**DG 19:1_18:2**

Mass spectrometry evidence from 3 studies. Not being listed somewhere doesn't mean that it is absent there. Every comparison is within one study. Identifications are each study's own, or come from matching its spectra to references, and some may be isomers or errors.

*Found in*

- liver (Mus musculus) — 2 studies
- adrenal gland (Mus musculus) — 1 study
- brown adipose tissue (Mus musculus) — 1 study
- kidney (Mus musculus) — 1 study
- white adipose tissue (Mus musculus) — 1 study
- inguinal adipose tissue (Mus musculus) — 1 study
- perigonadal adipose tissue (Mus musculus) — 1 study